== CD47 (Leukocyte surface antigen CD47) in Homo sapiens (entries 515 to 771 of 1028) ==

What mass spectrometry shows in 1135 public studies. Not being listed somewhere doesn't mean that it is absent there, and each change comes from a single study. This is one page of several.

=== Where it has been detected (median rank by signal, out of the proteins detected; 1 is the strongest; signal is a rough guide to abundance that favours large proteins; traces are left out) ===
* SiHa cells (Homo sapiens with Human papillomavirus type 16) [rank 2100 of 3900 (1 study)]
* medulloblastoma [rank 3000 of 7700 (2 studies, 2200 to 3700)]
* A549 cells (Homo sapiens with Influenza A virus) [rank 2900 of 7100 (4 studies, 920 to 3300)]
* Tig120 fibroblasts [rank 2000 of 3500 (1 study)]
* T-REx-293 cells [rank 2900 of 7100 (2 studies, 2500 to 3300)]
* left ventricle [rank 2400 of 5000 (3 studies, 1800 to 2700)]
* iPSC-derived cardiomyocytes [rank 2700 of 6300 (4 studies, 2100 to 3600)]
* NCI-H660 cells [rank 3300 of 9500 (1 study)]
* Expi293F cells [rank 2000 of 3400 (1 study)]
* HPAC cells [rank 2200 of 4100 (2 studies, 1000 to 3300)]
* SK-N-SH cells (Homo sapiens with Severe acute respiratory syndrome coronavirus 2) [rank 2300 of 4600 (1 study)]
* PL-21 cells [rank 2600 of 5700 (1 study)]
* HMy2.C1R cells [rank 3000 of 7700 (1 study)]
* RC-K8 cells [rank 3100 of 7800 (1 study)]
* HFFF-TERT fibroblasts [rank 2900 of 6900 (2 studies, 1500 to 4300)]
* MM6 cells [rank 2700 of 5900 (1 study)]
* ovarian clear cell carcinoma cells [rank 2700 of 6100 (1 study)]
* retinal pigment epithelium [rank 3000 of 7100 (1 study)]
* dental pulp stem cells [rank 2300 of 4400 (1 study)]
* induced hepatocytes [rank 2700 of 5900 (1 study)]
* NCI-H1568 cells [rank 3000 of 7200 (1 study)]
* NALM-6 cells [rank 3200 of 8100 (1 study)]
* HPNE cells [rank 2500 of 4900 (1 study)]
* neurons [rank 2700 of 5800 (1 study)]
* OCI-AML2 cells [rank 2800 of 6100 (1 study)]
* SW480 cells [rank 3000 of 6900 (7 studies, 1600 to 3400)]
* hepatocyte spheroids [rank 2000 of 3100 (1 study)]
* paraganglioma [rank 2100 of 3500 (1 study)]
* MDA-MB-468 cells [rank 2800 of 6200 (4 studies, 2100 to 4000)]
* HCT116 cells [rank 3000 of 6700 (16 studies, middle half 2400 to 3700)]
* Caki-2 cells [rank 2100 of 3300 (1 study)]
* SIG-M5 cells [rank 2800 of 5800 (1 study)]
* PSN1 cells [rank 3500 of 8900 (1 study)]
* Ramos cells [rank 2500 of 4500 (3 studies, 1400 to 3000)]
* HFFF2 cells [rank 3000 of 6700 (1 study)]
* GSC456 glioblastoma stem cells [rank 3100 of 7000 (1 study)]
* 92-1 cells [rank 2000 of 2900 (1 study)]
* Ewing sarcoma cells [rank 3200 of 7300 (1 study)]
* colon organoids [rank 2100 of 3300 (3 studies, 870 to 2300)]
* embryoid bodies [rank 3100 of 7200 (1 study)]
* hepatocytes [rank 2500 of 4500 (5 studies, 1700 to 2900)]
* AsPC-1 cells [rank 2500 of 4600 (2 studies, 1200 to 3900)]
* T2 cells [rank 2600 of 4700 (1 study)]
* SCC13 cells [rank 2500 of 4400 (1 study)]
* OVCAR-8 cells [rank 3000 of 6300 (2 studies, 1500 to 4500)]
* intestinal epithelial cell monolayers [rank 2800 of 5500 (1 study)]
* MelJuSo cells [rank 2700 of 5000 (2 studies, 1800 to 3700)]
* RH36 cells [rank 2500 of 4300 (1 study)]
* SNU-423 cells [rank 3100 of 6600 (1 study)]
* A673 cells [rank 3000 of 5900 (2 studies, 2500 to 3600)]
* WaGa cells (Homo sapiens with Merkel cell polyomavirus) [rank 2500 of 4200 (1 study)]
* Huh7 cells (Homo sapiens with Severe acute respiratory syndrome coronavirus 2) [rank 3400 of 7600 (1 study)]
* A-498 cells [rank 2900 of 5300 (2 studies, 2000 to 3800)]
* MDA-MB-231-LM2 cells [rank 3000 of 5600 (1 study)]
* colorectal cancer organoids [rank 3100 of 6200 (1 study)]
* double-positive cells [rank 3000 of 5800 (1 study)]
* 1BR3-hTERT cells [rank 3500 of 7400 (1 study)]
* OCI-AML5 cells [rank 3100 of 5900 (1 study)]
* MIA PaCa-2 cells [rank 3200 of 6100 (8 studies, middle half 2200 to 3400)]
* Capan-2 cells [rank 2900 of 4900 (1 study)]
* UT-7 cells [rank 3200 of 5900 (1 study)]
* CD34+ hematopoietic stem/progenitor cells [rank 3500 of 7000 (1 study)]
* cancer cell lines [rank 3500 of 6900 (2 studies, 2000 to 4900)]
* THP-1 macrophages (Homo sapiens with Vaccinia virus) [rank 3600 of 7200 (1 study)]
* LS174T cells [rank 3200 of 6000 (1 study)]
* vertebra bone marrow [rank 3100 of 5400 (1 study)]
* Panc 10.05 cells [rank 3100 of 5500 (1 study)]
* SW620 cells [rank 3500 of 6800 (3 studies, 3000 to 4200)]
* bladder cancer cell lines [rank 3000 of 4900 (1 study)]
* Ewing sarcoma xenograft tumors (Homo sapiens with Mus musculus) [rank 3200 of 5600 (1 study)]
* JJN-3 cells [rank 3900 of 8400 (1 study)]
* SK-N-BE(2) cells (Homo sapiens with Human alphaherpesvirus 3) [rank 3200 of 5600 (1 study)]
* giant cell tumor of bone cells [rank 3600 of 7000 (1 study)]
* KBM-7 cells [rank 3700 of 7500 (1 study)]
* MRC-5 cells [rank 2900 of 4700 (2 studies, 1900 to 3900)]
* mesenchymal stem cells [rank 3400 of 6300 (3 studies, 420 to 4400)]
* A549-hACE2 cells [rank 3500 of 6700 (1 study)]
* trophectoderm-like cells [rank 4000 of 8600 (1 study)]
* RKO cells [rank 3700 of 7100 (4 studies, 3300 to 5000)]
* pelvis bone marrow [rank 3200 of 5500 (1 study)]
* GP2d cells [rank 3400 of 6200 (1 study)]
* heart left ventricle [rank 3600 of 6800 (2 studies, 2500 to 4700)]
* SNU-C5 cells (Homo sapiens with Escherichia coli) [rank 4200 of 9100 (1 study)]
* BEAS-2B cells [rank 3200 of 5200 (2 studies, 1300 to 5200)]
* A549-hACE2 cells (Homo sapiens with Severe acute respiratory syndrome coronavirus 2) [rank 3700 of 6700 (1 study)]
* A549 cells (Homo sapiens with Human adenovirus C serotype 5) [rank 3400 of 5600 (1 study)]
* TEX cells [rank 3700 of 6800 (1 study)]
* SNU-C5 cells [rank 4000 of 8000 (1 study)]
* A549-ACE2 cells (Homo sapiens with Severe acute respiratory syndrome-related coronavirus) [rank 3400 of 5700 (1 study)]
* Hep3B2.1-7 cells [rank 3700 of 6600 (1 study)]
* KM12L4a cells [rank 3400 of 5600 (1 study)]
* LM2 cells [rank 4000 of 7400 (1 study)]
* iPSC-derived endothelial cells [rank 3800 of 6700 (1 study)]
* OE33 cells [rank 3500 of 5500 (1 study)]
* EOL-1 cells [rank 3600 of 5900 (1 study)]
* HepG2 cells [rank 4000 of 7200 (4 studies, 1900 to 4800)]
* A549-ACE2 cells [rank 3700 of 5700 (2 studies, 3400 to 3900)]
* iPSC-derived retinal pigment epithelium [rank 4200 of 7600 (1 study)]
* A549 cells (Homo sapiens with Influenza B virus) [rank 3600 of 5300 (1 study)]
* A549-ACE2 cells (Homo sapiens with Severe acute respiratory syndrome coronavirus 2) [rank 3700 of 5700 (2 studies, 3600 to 3800)]
* embryonic stem cells [rank 4700 of 9300 (2 studies, 4600 to 4900)]
* NCI-H929 cells [rank 4500 of 8500 (1 study)]
* A549 cells (Homo sapiens with Simian adenovirus Y25 with Severe acute respiratory syndrome coronavirus 2) [rank 3900 of 6400 (1 study)]
* induced pluripotent stem cells [rank 4400 of 7700 (6 studies, 3200 to 5600)]
* HFFF-TERT fibroblasts (Homo sapiens with Human betaherpesvirus 5) [rank 4200 of 7000 (2 studies, 3500 to 4900)]
* LM3 cells [rank 3700 of 5300 (1 study)]
* MRC-5 cells (Homo sapiens with Simian adenovirus Y25 with Severe acute respiratory syndrome coronavirus 2) [rank 3900 of 5900 (1 study)]
* MEL202 R625G-DEG cells [rank 4500 of 7900 (1 study)]
* renal proximal tubular epithelial cells (Homo sapiens with BK polyomavirus) [rank 4100 of 6400 (1 study)]
* HaCaT cells (Homo sapiens with Human alphaherpesvirus 1) [rank 4100 of 6600 (1 study)]
* kidney tubulointerstitium [rank 4300 of 6800 (1 study)]
* fibroblasts (Homo sapiens with human cytomegalovirus) [rank 4300 of 6600 (1 study)]
* Huh7 cells (Homo sapiens with MERS coronavirus) [rank 4400 of 6900 (1 study)]
* TIG-3 cells [rank 4300 of 6700 (1 study)]
* kidney cortex [rank 4200 of 6200 (1 study)]
* K029A cells [rank 4500 of 6600 (1 study)]
* HFFF-TERT fibroblasts (Homo sapiens with human cytomegalovirus) [rank 5000 of 7300 (1 study)]

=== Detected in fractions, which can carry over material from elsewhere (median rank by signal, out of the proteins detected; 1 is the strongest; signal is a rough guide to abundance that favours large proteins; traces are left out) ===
* CD138+ myeloma plasma cells, cell surface [rank 1 of 330 (1 study)]
* lung, extracellular vesicles [rank 12 of 1800 (1 study)]
* T128 cells, cell surface [rank 15 of 2800 (1 study)]
* MM.1S cells, cell surface [rank 18 of 2900 (1 study)]
* L363 cells, cell surface [rank 22 of 3000 (1 study)]
* KOPN-8 cells, cell surface [rank 23 of 2100 (1 study)]
* SUP-B15 cells, cell surface [rank 26 of 2300 (1 study)]
* plasma cells, cell surface [rank 34 of 3500 (1 study)]
* OVCAR-8 cells, cell surface [rank 21 of 1300 (1 study)]
* BEL-1 cells, cell surface [rank 28 of 2300 (1 study)]
* myeloma cell lines, cell surface [rank 17 of 850 (1 study)]
* REH cells, cell surface [rank 28 of 2300 (1 study)]
* B-ALL cell lines, cell surface [rank 18 of 750 (1 study)]
* RPMI 8226 cells, cell surface [rank 42 of 2900 (2 studies, 39 to 45)]
* BJAB cells, cell surface [rank 24 of 940 (1 study)]
* TOM-1 cells, cell surface [rank 43 of 2300 (1 study)]
* red blood cells, membranes [rank 26 of 770 (2 studies)]
* RS4;11 cells, cell surface [rank 49 of 2600 (1 study)]
* AMO-1 cells, cell surface [rank 56 of 2600 (3 studies, 20 to 130)]
* SEM cells, cell surface [rank 59 of 2400 (1 study)]
* SupT1 cells, virions (Homo sapiens with Human immunodeficiency virus 1) [rank 24 of 370 (1 study)]
* P493-6 cells, membranes [rank 66 of 2700 (1 study)]
* red blood cells, membrane vesicles [rank 27 of 410 (1 study)]
* BV-173 cells, cell surface [rank 69 of 2500 (1 study)]
* SH-SY5Y cells, cell surface [rank 68 of 2300 (1 study)]
* Jurkat cells, SMA-resistant membranes [rank 56 of 1500 (1 study)]
* middle frontal gyrus, membranes [rank 60 of 1700 (1 study)]
* A3.01 cells, extracellular vesicles [rank 41 of 770 (1 study)]
* brain, extracellular vesicles [rank 73 of 2400 (2 studies, 67 to 79)]
* vascular smooth muscle cells, extracellular vesicles [rank 93 of 3900 (1 study)]
* hippocampus, RIPA buffer extract [rank 98 of 4200 (1 study)]
* CD4+ T cells, cell surface [rank 34 of 420 (1 study)]
* DOK cells, migrasomes [rank 82 of 2300 (1 study)]
* EBV B lymphoblastoid cells, cell surface [rank 100 of 2700 (1 study)]
* ARPE-19 cells, late endosomes [rank 98 of 2400 (1 study)]
* IMR-90 cells, soluble fraction [rank 180 of 7100 (1 study)]
* B cells, cell surface [rank 42 of 380 (1 study)]
* HF-TERT fibroblasts, cell surface (Homo sapiens with human cytomegalovirus) [rank 89 of 1700 (1 study)]
* angular gyrus, sarkosyl-insoluble fraction [rank 190 of 7500 (1 study)]
* neuroblastoma xenograft, plasma membrane [rank 150 of 4300 (1 study)]
* ARPE-19 cells, early endosomes [rank 120 of 2600 (1 study)]
* ARPE-19 cells, extracellular vesicles [rank 110 of 1700 (1 study)]
* prefrontal cortex, large extracellular vesicles [rank 88 of 1100 (1 study)]
* glioblastoma cells, mitochondria-associated membranes [rank 260 of 7500 (1 study)]
* N/TERT keratinocytes, cell surface [rank 160 of 2800 (1 study)]
* B cells, cell surface (Homo sapiens with Human gammaherpesvirus 4) [rank 65 of 410 (1 study)]
* myeloma plasma cells, cell surface [rank 140 of 2000 (1 study)]
* ARH-77 cells, cell surface [rank 160 of 2500 (1 study)]
* PLB-985 cells, extracellular vesicles (Homo sapiens with Aspergillus fumigatus) [rank 130 of 1500 (1 study)]
* HL-60 cells, SMA-resistant membranes [rank 120 of 1400 (1 study)]
* HaCaT cells, cell surface [rank 110 of 1100 (1 study)]
* PLB-985 cells, extracellular vesicles [rank 130 of 1500 (1 study)]
* MIA PaCa-2 cells, cell surface [rank 130 of 1300 (1 study)]
* blood plasma, extracellular vesicles [rank 160 of 2000 (4 studies, 73 to 360)]
* hippocampus, lysis buffer extract [rank 240 of 4300 (1 study)]
* THP-1 cells, cell surface [rank 86 of 540 (1 study)]
* SK-OV-3 cells, extracellular vesicles [rank 130 of 1200 (1 study)]
* MDA-MB-231 cells, cell surface [rank 51 of 170 (1 study)]
* amniotic fluid, extracellular vesicles [rank 230 of 3400 (3 studies, 200 to 330)]
* PC-3 cells, extracellular vesicles [rank 130 of 1000 (3 studies, 120 to 960)]
* monocytes, cell surface [rank 91 of 500 (1 study)]
* platelets, extracellular vesicles [rank 99 of 570 (2 studies, 68 to 130)]
* brain white matter, myelin [rank 280 of 4600 (1 study)]
* stromal vascular fraction, extracellular vesicles [rank 86 of 390 (1 study)]
* MCF-7 cells, extracellular vesicles [rank 200 of 2100 (3 studies, 100 to 700)]
* C91/PL cells, virions (Homo sapiens with Human T-lymphotropic virus 1) [rank 200 of 2100 (1 study)]
* SK-N-BE(2)-C cells, plasma membrane [rank 320 of 4900 (1 study)]
* HFFF-TERT fibroblasts, cell surface [rank 210 of 1900 (2 studies, 190 to 220)]
* white matter, extracellular vesicles [rank 280 of 3500 (1 study)]
* glioma cells, extracellular vesicles [rank 160 of 980 (1 study)]
* IMR-90 cells, lysosomes [rank 180 of 1300 (1 study)]
* lung, soluble fraction [rank 250 of 2300 (1 study)]
* brain, extracellular matrix [rank 180 of 1200 (1 study)]
* apoptotic bodies, extracellular vesicles [rank 250 of 2200 (1 study)]
* RL95-2 cells, extracellular vesicles [rank 200 of 1400 (1 study)]
* SH-SY5Y cells, plasma membrane [rank 370 of 4600 (1 study)]
* Expi293F cells, extracellular vesicles [rank 300 of 2900 (1 study)]
* trophectoderm stem cells, extracellular vesicles [rank 270 of 2300 (1 study)]
* iPSC-derived astrocytes, extracellular vesicles [rank 340 of 3600 (1 study)]
* prefrontal cortex, small extracellular vesicles [rank 130 of 510 (1 study)]
* PANC-1 cells, cell surface [rank 220 of 1400 (1 study)]
* appendix, lysosome-enriched fraction [rank 270 of 2100 (1 study)]
* MCF7 cells, membrane and organelle fraction [rank 250 of 1800 (1 study)]
* SK-N-AS cells, plasma membrane [rank 390 of 4400 (1 study)]
* K562 cells, SMA-resistant membranes [rank 160 of 710 (1 study)]
* adipocytes, extracellular vesicles [rank 180 of 920 (1 study)]
* cerebral cortex, synaptoneurosomes [rank 450 of 5400 (1 study)]
* MOLM-14 cells, extracellular vesicles [rank 330 of 2800 (1 study)]
* iPSC-derived astrocytes, extracellular vesicles (Homo sapiens with JC polyomavirus) [rank 380 of 3600 (1 study)]
* RPE1 cells, DNA-protein cross-links [rank 300 of 2200 (1 study)]
* natural killer cells, extracellular vesicles [rank 170 of 700 (1 study)]
* LAPC-4 cells, extracellular vesicles [rank 480 of 5600 (1 study)]
* COLO 205 cells, extracellular vesicles [rank 300 of 2100 (1 study)]
* MCF10A cells, extracellular vesicles [rank 210 of 1000 (3 studies, 160 to 270)]
* NALM-6 cells, SMA-resistant membranes [rank 160 of 580 (1 study)]
* NB-EBC1 cells, plasma membrane [rank 460 of 5000 (1 study)]
* regulatory T cells, extracellular vesicles [rank 190 of 840 (1 study)]
* NBL-S cells, plasma membrane [rank 480 of 4800 (1 study)]
* monocyte-derived macrophages, cell surface [rank 210 of 890 (1 study)]
* HEK293T cells, lysosomes [rank 370 of 2700 (1 study)]
* glomerulus, cellular fraction [rank 340 of 2300 (1 study)]
* urine, extracellular vesicles [rank 330 of 2200 (4 studies, 300 to 700)]
* K562 cells, mitochondria insoluble fraction [rank 370 of 2700 (1 study)]
* retina, RIPA buffer extract [rank 500 of 4600 (1 study)]
* NGP cells, plasma membrane [rank 550 of 5500 (1 study)]
* cardiac progenitor cells, extracellular vesicles [rank 220 of 880 (1 study)]
* NLF cells, plasma membrane [rank 500 of 4300 (1 study)]
* U2OS cells, mitochondrial membranes [rank 480 of 3600 (1 study)]
* saliva, extracellular vesicles [rank 280 of 1100 (1 study)]
* IMR-5 cells, plasma membrane [rank 570 of 4500 (1 study)]
* HEK293F cells, microsomes [rank 510 of 3500 (1 study)]
* HEK293T cells, extracellular vesicles [rank 420 of 2300 (4 studies, 400 to 800)]
* AGS cells, extracellular vesicles (Homo sapiens with Helicobacter pylori) [rank 360 of 1600 (1 study)]
* endometrial tumor, extracellular vesicles [rank 270 of 900 (1 study)]
* umbilical vein endothelial cells, mitochondria (Homo sapiens with Acinetobacter baumannii) [rank 460 of 2600 (1 study)]
* Jurkat cells, extracellular vesicles [rank 580 of 4100 (2 studies, 120 to 1000)]
* dermal fibroblasts, extracellular matrix [rank 350 of 1400 (1 study)]
* platelets, secretome [rank 410 of 1900 (1 study)]
* Ewing sarcoma xenograft tumors, plasma membrane (Homo sapiens with Mus musculus) [rank 410 of 1800 (1 study)]
* SW480 cells, extracellular vesicles [rank 430 of 2000 (1 study)]
* frontal cortex, aggregate-depleted supernatant [rank 380 of 1500 (1 study)]
* kidney tubulointerstitium, cellular fraction [rank 440 of 2000 (1 study)]
* metastatic melanoma tissue, extracellular vesicles [rank 780 of 6000 (1 study)]
* lung, insoluble fraction [rank 370 of 1400 (1 study)]
* HT-29 cells, extracellular vesicles [rank 480 of 2300 (1 study)]
* SHEP21N cells, membranes [rank 580 of 3200 (1 study)]
* virions (Human betaherpesvirus 5 with Homo sapiens) [rank 490 of 2300 (2 studies, 290 to 690)]
* A549 cells, late endosomes (Homo sapiens with Influenza A virus) [rank 890 of 7200 (1 study)]
* MDA-MB-231 cells, extracellular vesicles [rank 470 of 1900 (5 studies, 86 to 570)]
* HUVEC, extracellular matrix deposit [rank 460 of 1700 (1 study)]
* foreskin fibroblasts, nucleus [rank 750 of 4500 (1 study)]
* MRC-5 cells, membranes [rank 620 of 2800 (1 study)]
* NCI-H358 cells in decellularized lung scaffold, extracellular matrix extract (Homo sapiens with Rattus norvegicus) [rank 640 of 3000 (1 study)]
* LoVo cells, extracellular vesicles [rank 550 of 2000 (1 study)]
* HEK293T cells, mitochondria [rank 680 of 2900 (1 study)]
* breast adipose tissue, extracellular vesicles [rank 600 of 2300 (1 study)]
* bronchial epithelial cells, mucus [rank 810 of 4000 (1 study)]
* HCT116 cells, membranes [rank 800 of 3800 (1 study)]
* HEK293T cells, REEP5-positive ER membrane vesicles [rank 790 of 3700 (1 study)]
* nasal epithelial cells, mucus [rank 820 of 4000 (1 study)]